== A0A0D9S890, Large ribosomal subunit protein uL5 in Chlorocebus sabaeus ==

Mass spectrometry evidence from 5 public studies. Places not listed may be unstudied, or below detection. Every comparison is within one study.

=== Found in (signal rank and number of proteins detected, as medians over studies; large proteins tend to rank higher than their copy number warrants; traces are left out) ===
- COS-7 cells; #90 of 7900 (1 study)
- Vero E6 cells (Chlorocebus sabaeus with Severe acute respiratory syndrome coronavirus 2); #240 of 4300 (4 studies, 120 to 910)
- Vero E6 cells; #550 of 5100 (2 studies, 120 to 980)